Title: Rattus norvegicus Gab1 GRB2-associated binding protein 1

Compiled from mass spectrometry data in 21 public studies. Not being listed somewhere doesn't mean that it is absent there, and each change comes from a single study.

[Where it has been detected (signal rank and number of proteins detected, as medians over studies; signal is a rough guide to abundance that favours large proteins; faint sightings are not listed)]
primitive heart tube  #2300 of 7100 (1 study)
spermatocytes  #1900 of 4300 (1 study)
trigeminal ganglion  #2100 of 4800 (1 study)
heart primordium  #2800 of 7200 (1 study)
Sertoli cells  #2300 of 4400 (1 study)
cerebellar white matter  #2600 of 4900 (1 study)
hippocampus  #3300 of 7300 (2 studies, 3200 to 3400)
spermatids  #2700 of 4200 (1 study)
kidney  #4000 of 7600 (2 studies, 3600 to 4300)
cardiomyocytes  #3500 of 5500 (1 study)
testis  #3600 of 5600 (1 study)
spinal cord  #4000 of 6700 (2 studies, 3700 to 4200)
right ventricle  #3700 of 5300 (1 study)
heart  #4100 of 6500 (2 studies, 4000 to 4200)
neurointermediate lobe of pituitary  #4500 of 7400 (2 studies, 3800 to 5200)
INS-1E cells  #6600 of 10000 (1 study)

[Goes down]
bile acid diet (1% w/w, 10 days) vs control diet [colonic epithelial cells isolated from male Wistar Munich rats]: 1.5× (n=5)
doxorubicin vs saline [hearts of young Sprague-Dawley rats, males and females pooled]: 2.3× (n=6)
Tbx18 transduction vs GFP transduction [neonatal rat ventricular myocytes in culture]: 1.5× (n=5)

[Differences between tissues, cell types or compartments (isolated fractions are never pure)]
cytoplasm vs total lysate [Rattus norvegicus INS-1E cells]: 2.2× higher (n=3)

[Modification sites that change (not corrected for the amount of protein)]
S388 phosphorylation (D3ZAL7): aripiprazole vs untreated [differentiated rat L6 myotubes]: quantified only in aripiprazole (n=4)
S401 phosphorylation (D3ZAL7): DNP vs untreated [differentiated rat L6 myotubes]: 4.2× lower (n=4)
S401 phosphorylation (D3ZAL7): aripiprazole vs untreated [differentiated rat L6 myotubes]: 2.2× lower (n=4)
S418 phosphorylation (D3ZAL7): hyperosmotic stress vs untreated [differentiated rat L6 myotubes]: 2× higher (n=3)